Akr1c12, Aldo-keto reductase a, Mus musculus

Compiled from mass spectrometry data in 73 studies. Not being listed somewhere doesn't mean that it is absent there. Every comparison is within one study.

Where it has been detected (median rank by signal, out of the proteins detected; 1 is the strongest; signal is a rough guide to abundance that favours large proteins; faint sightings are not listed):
• Ba/F3 cells | rank 880 of 4900 (3 studies, 820 to 960)
• pancreatic islets | rank 1100 of 5900 (3 studies, 780 to 1500)
• liver | rank 1100 of 4800 (41 studies, middle half 740 to 1800)
• AML12 cells | rank 1200 of 3900 (2 studies, 840 to 1600)
• colon | rank 1200 of 3400 (5 studies, 870 to 3300)
• intestinal epithelial cells | rank 1700 of 7300 (1 study)
• pancreas | rank 1800 of 7900 (1 study)
• intestine | rank 1900 of 7600 (3 studies, 1300 to 3900)
• iKras PDAC cells | rank 1600 of 5100 (1 study)
• proximal colon | rank 1700 of 5900 (1 study)
• distal colon | rank 1700 of 6000 (1 study)
• reprogrammed hepatocytes | rank 1600 of 3800 (1 study)
• MIN6 cells | rank 2400 of 8300 (1 study)
• ileum | rank 2300 of 6100 (1 study)
• hepatocytes | rank 2700 of 7100 (2 studies, 2400 to 3000)
• small intestine | rank 2400 of 5200 (1 study)
• Th2 cells | rank 2900 of 7200 (2 studies, 2600 to 3200)
• pancreatic cancer cells | rank 3000 of 7100 (1 study)
• large intestine | rank 3100 of 7300 (1 study)
• small intestine epithelium | rank 3100 of 4900 (1 study)
• stomach | rank 4100 of 7700 (3 studies, 1500 to 4600)
• mast cells | rank 3900 of 6600 (1 study)

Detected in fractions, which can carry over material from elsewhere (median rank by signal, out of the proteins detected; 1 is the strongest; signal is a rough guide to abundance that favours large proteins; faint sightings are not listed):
• intestinal organoids, mitochondria | rank 480 of 2700 (1 study)
• liver, post-nuclear supernatant | rank 710 of 3800 (1 study)
• liver, nuclear extract | rank 1800 of 6500 (1 study)

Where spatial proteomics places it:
• cytoplasm | liver

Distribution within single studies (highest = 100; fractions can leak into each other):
• liver 100, kidney 16, brain 16
• small intestine 100, liver 86, large intestine 63, stomach 47

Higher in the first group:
• primary CD4+ T cells from mice transduced with a Foxk1 vector vs primary CD4+ T cells from mice transduced with an empty vector; FOXK1 overexpression vs empty vector, both activated with CD3/CD28 for 48 h: 1.5x (n=4)
• liver of C57BL/6J mice; 4 weeks vs 1 week of age: 2.7x (n=10)
• cultured primary mouse mast cells; IL-4 vs untreated: 2.8x (n=4)
• cultured primary mouse mast cells; IgE and IL-4 vs untreated: 2.1x (n=4)
• cultured primary mouse mast cells; IgE and IL-33 vs untreated: 4.8x (n=4)
• cultured primary mouse mast cells; IL-4 and IL-33 vs untreated: 8.6x (n=4)
• cultured primary mouse mast cells; IgE, IL-4 and IL-33 vs untreated: 5.6x (n=4)
• mouse MH22a hepatoma cells; tirapazamine-resistant subline (kept in 5 µM tirapazamine) vs parental line: 1.3x (n=3)
• spleen of C57BL/6J mice; 4 weeks vs 1 week of age: 3.3x (n=10)
• in vitro polarised CD4+ T cells from spleen and lymph nodes of mice; HDAC1 knockout vs wild type, under classical Th2 polarisation: 1.8x (n=4)

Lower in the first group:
• intestinal epithelial cells isolated from the colon of mice; wild-type Citrobacter rodentium infection vs uninfected: 1.4x (n=2)
• liver of mice; CDAHFD vs regular chow: 1.8x (n=6)
• livers of adult female mice after 24 h fasting; hepatocyte Tsc1 knockout with RagA GTP vs wild type: 1.6x (n=4)

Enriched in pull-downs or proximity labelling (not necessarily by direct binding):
• anti-HA pull-downs from mouse B3 pre-B cells; HA-IKZF1 wild-type pull-down vs control cells pull-down: quantified only in IKZF1 wild type (n=3)

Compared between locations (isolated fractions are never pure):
• Mus musculus nuclear extract; kidney vs liver, ZT4: quantified only in Liver ZT4 (n=3)
• Mus musculus; liver vs brain: 6.5x higher (n=2)
• Mus musculus nuclear extract; lung vs liver, ZT7: 2x lower (n=3)
• Mus musculus nuclear extract; lung vs liver, ZT10: quantified only in Liver ZT10 (n=3)